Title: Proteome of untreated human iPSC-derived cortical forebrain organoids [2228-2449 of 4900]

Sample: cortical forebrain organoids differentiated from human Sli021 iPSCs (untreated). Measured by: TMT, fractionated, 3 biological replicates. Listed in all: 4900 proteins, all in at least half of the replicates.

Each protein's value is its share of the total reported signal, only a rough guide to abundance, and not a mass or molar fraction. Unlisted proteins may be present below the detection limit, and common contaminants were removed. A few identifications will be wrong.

2228. COPS7B (COP9 signalosome complex subunit 7b) [79 ppm]
2229. NIT2 (Omega-amidase NIT2) [79 ppm]
2230. JPT1 (Jupiter microtubule associated homolog 1) [79 ppm]
2231. PAIP1 (Polyadenylate-binding protein-interacting protein 1) [79 ppm]
2232. CCDC22 (Coiled-coil domain-containing protein 22) [79 ppm]
2233. PPP1R2 (Protein phosphatase inhibitor 2) [79 ppm]
2234. RER1 (Protein RER1) [79 ppm]
2235. GMPPB (Mannose-1-phosphate guanylyltransferase catalytic subunit beta) [79 ppm]
2236. CP (Ceruloplasmin) [79 ppm]
2237. SNRPE (Small nuclear ribonucleoprotein E) [79 ppm]
2238. BRSK1 (Serine/threonine-protein kinase BRSK1) [79 ppm]
2239. SLIRP (SRA stem-loop-interacting RNA-binding protein, mitochondrial) [79 ppm]
2240. CD99 (CD99 antigen) [79 ppm]
2241. GMPR2 (GMP reductase 2) [78 ppm]
2242. CMIP (C-Maf-inducing protein) [78 ppm]
2243. SRPRB (Signal recognition particle receptor subunit beta) [78 ppm]
2244. PURB (Transcriptional regulator protein Pur-beta) [78 ppm]
2245. UBE2K (Ubiquitin-conjugating enzyme E2 K) [78 ppm]
2246. PDP1 ([Pyruvate dehydrogenase [acetyl-transferring]]-phosphatase 1, mitochondrial) [78 ppm]
2247. AGPAT4 (1-acyl-sn-glycerol-3-phosphate acyltransferase delta) [78 ppm]
2248. STAG2 (Cohesin subunit SA-2) [78 ppm]
2249. POLR2E (DNA-directed RNA polymerases I, II, and III subunit RPABC1) [78 ppm]
2250. VPS16 (Vacuolar protein sorting-associated protein 16 homolog) [78 ppm]
2251. RAB4B (Ras-related protein Rab-4B) [78 ppm]
2252. VPS26B (Vacuolar protein sorting-associated protein 26B) [78 ppm]
2253. SLC30A9 (Proton-coupled zinc antiporter SLC30A9, mitochondrial) [78 ppm]
2254. EMC7 (Endoplasmic reticulum membrane protein complex subunit 7) [78 ppm]
2255. IGFBP2 (Insulin-like growth factor-binding protein 2) [78 ppm]
2256. UAP1L1 (UDP-N-acetylhexosamine pyrophosphorylase-like protein 1) [78 ppm]
2257. SEZ6L2 (Seizure 6-like protein 2) [78 ppm]
2258. TCEAL4 (Transcription elongation factor A protein-like 4) [77 ppm]
2259. NUMBL (Numb-like protein) [77 ppm]
2260. CRACD (Capping protein-inhibiting regulator of actin dynamics) [77 ppm]
2261. LIN7C (Protein lin-7 homolog C) [77 ppm]
2262. NUDCD2 (NudC domain-containing protein 2) [77 ppm]
2263. MRPL43 (Large ribosomal subunit protein mL43) [77 ppm]
2264. COX7C (Cytochrome c oxidase subunit 7C, mitochondrial) [77 ppm]
2265. MTCH1 (Mitochondrial carrier homolog 1) [77 ppm]
2266. WBP2 (WW domain-binding protein 2) [77 ppm]
2267. RAD21 (Double-strand-break repair protein rad21 homolog) [77 ppm]
2268. MSI1 (RNA-binding protein Musashi homolog 1) [77 ppm]
2269. KPNA3 (Importin subunit alpha-4) [77 ppm]
2270. ZPR1 (Zinc finger protein ZPR1) [77 ppm]
2271. TPD52 (Tumor protein D52) [77 ppm]
2272. MARK3 (MAP/microtubule affinity-regulating kinase 3) [77 ppm]
2273. SART1 (U4/U6.U5 tri-snRNP-associated protein 1) [77 ppm]
2274. IRF2BPL (Probable E3 ubiquitin-protein ligase IRF2BPL) [76 ppm]
2275. MCRIP1 (Mapk-regulated corepressor-interacting protein 1) [76 ppm]
2276. EFL1 (Elongation factor-like GTPase 1) [76 ppm]
2277. ARFIP1 (Arfaptin-1) [76 ppm]
2278. NTPCR (Cancer-related nucleoside-triphosphatase) [76 ppm]
2279. CSRP2 (Cysteine and glycine-rich protein 2) [76 ppm]
2280. CMBL (Carboxymethylenebutenolidase homolog) [76 ppm]
2281. PPCS (Phosphopantothenate--cysteine ligase) [76 ppm]
2282. KIF3B (Kinesin-like protein KIF3B) [76 ppm]
2283. UBE2D1 (Ubiquitin-conjugating enzyme E2 D1) [75 ppm]
2284. NUDCD1 (NudC domain-containing protein 1) [75 ppm]
2285. TNR (Tenascin-R) [75 ppm]
2286. PRPH (Peripherin) [75 ppm]
2287. SNX12 (Sorting nexin-12) [75 ppm]
2288. THEM6 (Protein THEM6) [75 ppm]
2289. SARS2 (Serine--tRNA ligase, mitochondrial) [75 ppm]
2290. RNF214 (RING finger protein 214) [75 ppm]
2291. NRXN2 (Neurexin-2) [75 ppm]
2292. SLC6A11 (Sodium- and chloride-dependent GABA transporter 3) [75 ppm]
2293. YES1 (Tyrosine-protein kinase Yes) [75 ppm]
2294. RAC3 (Ras-related C3 botulinum toxin substrate 3) [75 ppm]
2295. OSBPL2 (Oxysterol-binding protein-related protein 2) [75 ppm]
2296. AP3M1 (AP-3 complex subunit mu-1) [75 ppm]
2297. LDB1 (LIM domain-binding protein 1) [75 ppm]
2298. APOO (MICOS complex subunit MIC26) [75 ppm]
2299. CHMP4A (Charged multivesicular body protein 4a) [75 ppm]
2300. PDPR (Pyruvate dehydrogenase phosphatase regulatory subunit, mitochondrial) [75 ppm]
2301. WDR18 (WD repeat-containing protein 18) [75 ppm]
2302. TBC1D17 (TBC1 domain family member 17) [75 ppm]
2303. NARS2 (Asparaginyl-tRNA synthetase) [74 ppm]
2304. KPNA4 (Importin subunit alpha-3) [74 ppm]
2305. CHAMP1 (Chromosome alignment-maintaining phosphoprotein 1) [74 ppm]
2306. EIF4G3 (Eukaryotic translation initiation factor 4 gamma 3) [74 ppm]
2307. LSM14B (Protein LSM14 homolog B) [74 ppm]
2308. RNF40 (E3 ubiquitin-protein ligase BRE1B) [74 ppm]
2309. MAP4K4 (Mitogen-activated protein kinase kinase kinase kinase 4) [74 ppm]
2310. SYT11 (Synaptotagmin-11) [74 ppm]
2311. NFS1 (Cysteine desulfurase) [74 ppm]
2312. SKIC2 (Superkiller complex protein 2) [74 ppm]
2313. SLC4A1AP (Kanadaptin) [74 ppm]
2314. SMC2 (Structural maintenance of chromosomes protein 2) [74 ppm]
2315. GRSF1 (G-rich sequence factor 1) [74 ppm]
2316. NUDCD3 (NudC domain-containing protein 3) [74 ppm]
2317. RBBP4 (Histone-binding protein RBBP4) [74 ppm]
2318. ATP6V1G1 (V-type proton ATPase subunit G 1) [74 ppm]
2319. SIN3A (Paired amphipathic helix protein Sin3a) [74 ppm]
2320. PAK1 (Serine/threonine-protein kinase PAK 1) [74 ppm]
2321. EMC2 (ER membrane protein complex subunit 2) [74 ppm]
2322. WASL (Actin nucleation-promoting factor WASL) [74 ppm]
2323. GRK2 (Beta-adrenergic receptor kinase 1) [73 ppm]
2324. ARF4 (ADP-ribosylation factor 4) [73 ppm]
2325. WASF1 (Actin-binding protein WASF1) [73 ppm]
2326. ITGA6 (Integrin alpha-6) [73 ppm]
2327. ADRM1 (Proteasomal ubiquitin receptor ADRM1) [73 ppm]
2328. TOM1L2 (TOM1-like protein 2) [73 ppm]
2329. TSKS (Testis-specific serine kinase substrate) [73 ppm]
2330. PLP1 (Myelin proteolipid protein) [73 ppm]
2331. NDUFB7 (NADH dehydrogenase [ubiquinone] 1 beta subcomplex subunit 7) [73 ppm]
2332. TPD52L2 (Tumor protein D54) [73 ppm]
2333. COPZ1 (Coatomer subunit zeta-1) [73 ppm]
2334. VLDLR (Very low-density lipoprotein receptor) [73 ppm]
2335. LARP4B (La-related protein 4B) [73 ppm]
2336. MRPL11 (Large ribosomal subunit protein uL11m) [73 ppm]
2337. MESD (LRP chaperone MESD) [73 ppm]
2338. DIAPH1 (Protein diaphanous homolog 1) [73 ppm]
2339. TMEM201 (Transmembrane protein 201) [73 ppm]
2340. KIF5A (Kinesin heavy chain isoform 5A) [72 ppm]
2341. ITPA (Inosine triphosphate pyrophosphatase) [72 ppm]
2342. PLOD2 (Procollagen-lysine,2-oxoglutarate 5-dioxygenase 2) [72 ppm]
2343. SELENBP1 (Methanethiol oxidase) [72 ppm]
2344. UFD1 (Ubiquitin recognition factor in ER-associated degradation protein 1) [72 ppm]
2345. RPS28 (Small ribosomal subunit protein eS28) [72 ppm]
2346. MAD1L1 (Mitotic spindle assembly checkpoint protein MAD1) [72 ppm]
2347. CERS6 (Ceramide synthase 6) [72 ppm]
2348. ETF1 (Eukaryotic peptide chain release factor subunit 1) [72 ppm]
2349. MCU (Calcium uniporter protein, mitochondrial) [72 ppm]
2350. DIS3 (Exosome complex exonuclease RRP44) [72 ppm]
2351. HEBP2 (Heme-binding protein 2) [72 ppm]
2352. SPG7 (Mitochondrial inner membrane m-AAA protease component paraplegin) [72 ppm]
2353. FAT3 (Protocadherin Fat 3) [72 ppm]
2354. SELENOW (Selenoprotein W) [72 ppm]
2355. THUMPD1 (THUMP domain-containing protein 1) [72 ppm]
2356. ZNF207 (BUB3-interacting and GLEBS motif-containing protein ZNF207) [72 ppm]
2357. STK38L (Serine/threonine-protein kinase 38-like) [71 ppm]
2358. EPN2 (Epsin-2) [71 ppm]
2359. ELP3 (Elongator complex protein 3) [71 ppm]
2360. ATP5MJ (ATP synthase F(0) complex subunit j, mitochondrial) [71 ppm]
2361. CSNK1A1 (Casein kinase I isoform alpha) [71 ppm]
2362. GNG5 (Guanine nucleotide-binding protein G(I)/G(S)/G(O) subunit gamma-5) [71 ppm]
2363. ALDH16A1 (Aldehyde dehydrogenase family 16 member A1) [71 ppm]
2364. RILPL1 (RILP-like protein 1) [71 ppm]
2365. EDNRB (Endothelin receptor type B) [71 ppm]
2366. EVL (Ena/VASP-like protein) [71 ppm]
2367. COG5 (Conserved oligomeric Golgi complex subunit 5) [71 ppm]
2368. SYN2 (Synapsin-2) [71 ppm]
2369. LARP7 (La-related protein 7) [71 ppm]
2370. ARHGEF12 (Rho guanine nucleotide exchange factor 12) [71 ppm]
2371. CMTR1 (Cap-specific mRNA (nucleoside-2'-O-)-methyltransferase 1) [71 ppm]
2372. RRAS2 (Ras-related protein R-Ras2) [71 ppm]
2373. ARRB1 (Beta-arrestin-1) [71 ppm]
2374. SCG3 (Secretogranin-3) [71 ppm]
2375. ILKAP (Integrin-linked kinase-associated serine/threonine phosphatase 2C) [71 ppm]
2376. SLC27A4 (Long-chain fatty acid transport protein 4) [71 ppm]
2377. XRCC1 (DNA repair protein XRCC1) [71 ppm]
2378. NELFE (Negative elongation factor E) [71 ppm]
2379. UBA5 (Ubiquitin-like modifier-activating enzyme 5) [70 ppm]
2380. SORT1 (Sortilin) [70 ppm]
2381. C11orf54 (Ester hydrolase C11orf54) [70 ppm]
2382. HDAC6 (Protein deacetylase HDAC6) [70 ppm]
2383. GPC4 (Glypican-4) [70 ppm]
2384. RPLP1 (Large ribosomal subunit protein P1) [70 ppm]
2385. SBF2 (Myotubularin-related protein 13) [70 ppm]
2386. SPECC1 (Cytospin-B) [70 ppm]
2387. MRPL39 (Large ribosomal subunit protein mL39) [70 ppm]
2388. CDK16 (Cyclin-dependent kinase 16) [70 ppm]
2389. STMN4 (Stathmin-4) [70 ppm]
2390. CAMSAP2 (Calmodulin-regulated spectrin-associated protein 2) [70 ppm]
2391. POGZ (Pogo transposable element with ZNF domain) [70 ppm]
2392. NDUFB5 (NADH dehydrogenase [ubiquinone] 1 beta subcomplex subunit 5, mitochondrial) [70 ppm]
2393. PEX19 (Peroxisomal biogenesis factor 19) [70 ppm]
2394. EEFSEC (Selenocysteine-specific elongation factor) [70 ppm]
2395. PTPRS (Receptor-type tyrosine-protein phosphatase S) [70 ppm]
2396. GYG1 (Glycogenin-1) [70 ppm]
2397. ASTN1 (Astrotactin-1) [70 ppm]
2398. MFAP1 (Microfibrillar-associated protein 1) [70 ppm]
2399. AKR1C2 (Aldo-keto reductase family 1 member C2) [70 ppm]
2400. DCUN1D1 (DCN1-like protein 1) [70 ppm]
2401. RBMXL1 (RNA binding motif protein, X-linked-like-1) [69 ppm]
2402. PDLIM4 (PDZ and LIM domain protein 4) [69 ppm]
2403. AAAS (Aladin) [69 ppm]
2404. VKORC1L1 (Vitamin K epoxide reductase complex subunit 1-like protein 1) [69 ppm]
2405. SQSTM1 (Sequestosome-1) [69 ppm]
2406. S100A16 (Protein S100-A16) [69 ppm]
2407. S100A10 (Protein S100-A10) [69 ppm]
2408. AHCYL2 (Adenosylhomocysteinase 3) [69 ppm]
2409. XAB2 (Pre-mRNA-splicing factor SYF1) [69 ppm]
2410. UBFD1 (Ubiquitin domain-containing protein UBFD1) [69 ppm]
2411. DCPS (m7GpppX diphosphatase) [69 ppm]
2412. LNPEP (Leucyl-cystinyl aminopeptidase) [69 ppm]
2413. SURF4 (Surfeit locus protein 4) [69 ppm]
2414. BUD31 (Protein BUD31 homolog) [68 ppm]
2415. CREB1 (Cyclic AMP-responsive element-binding protein 1) [68 ppm]
2416. OPTN (Optineurin) [68 ppm]
2417. WRNIP1 (ATPase WRNIP1) [68 ppm]
2418. TBC1D13 (TBC1 domain family member 13) [68 ppm]
2419. TST (Thiosulfate sulfurtransferase) [68 ppm]
2420. MRPS7 (Small ribosomal subunit protein uS7m) [68 ppm]
2421. MRPS6 (Small ribosomal subunit protein bS6m) [68 ppm]
2422. TFCP2 (Alpha-globin transcription factor CP2) [68 ppm]
2423. NIF3L1 (NIF3-like protein 1) [68 ppm]
2424. EI24 (Etoposide-induced protein 2.4 homolog) [68 ppm]
2425. TSNAX (Translin-associated protein X) [68 ppm]
2426. NAV1 (Neuron navigator 1) [68 ppm]
2427. CRNKL1 (Crooked neck-like protein 1) [68 ppm]
2428. APOD (Apolipoprotein D) [68 ppm]
2429. PPOX (Protoporphyrinogen oxidase) [68 ppm]
2430. NOP2 (28S rRNA (cytosine(4447)-C(5))-methyltransferase) [67 ppm]
2431. SEC23IP (SEC23-interacting protein) [67 ppm]
2432. UBXN1 (UBX domain-containing protein 1) [67 ppm]
2433. DHX38 (Pre-mRNA-splicing factor ATP-dependent RNA helicase PRP16) [67 ppm]
2434. TARS2 (Threonine--tRNA ligase, mitochondrial) [67 ppm]
2435. PHKB (Phosphorylase b kinase regulatory subunit beta) [67 ppm]
2436. ACADSB (Short/branched chain specific acyl-CoA dehydrogenase, mitochondrial) [67 ppm]
2437. KDM3B (Lysine-specific demethylase 3B) [67 ppm]
2438. WASHC4 (WASH complex subunit 4) [67 ppm]
2439. KDSR (3-ketodihydrosphingosine reductase) [67 ppm]
2440. RTCA (RNA 3'-terminal phosphate cyclase) [67 ppm]
2441. NDUFS7 (NADH dehydrogenase [ubiquinone] iron-sulfur protein 7, mitochondrial) [67 ppm]
2442. GSPT2 (Eukaryotic peptide chain release factor GTP-binding subunit ERF3B) [67 ppm]
2443. RAB33A (Ras-related protein Rab-33A) [66 ppm]
2444. CRTAC1 (Cartilage acidic protein 1) [66 ppm]
2445. AKT1 (RAC-alpha serine/threonine-protein kinase) [66 ppm]
2446. DNPH1 (5-hydroxymethyl-dUMP N-hydrolase) [66 ppm]
2447. GTF2F1 (General transcription factor IIF subunit 1) [66 ppm]
2448. ATXN2 (Ataxin-2) [66 ppm]
2449. AHNAK (Neuroblast differentiation-associated protein AHNAK) [66 ppm]